PDLIM5 – PDZ and LIM domain 5, Felis catus [A0ABI7XWW3]

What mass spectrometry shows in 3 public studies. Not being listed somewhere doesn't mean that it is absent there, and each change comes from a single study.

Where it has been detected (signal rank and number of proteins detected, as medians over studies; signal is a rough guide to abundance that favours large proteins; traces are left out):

  skeletal muscle: no. 21 of 2100 (1 study)
  renal medulla: no. 530 of 2400 (1 study)
  renal cortex: no. 760 of 2600 (1 study)
  blood serum: no. 1100 of 1600 (1 study)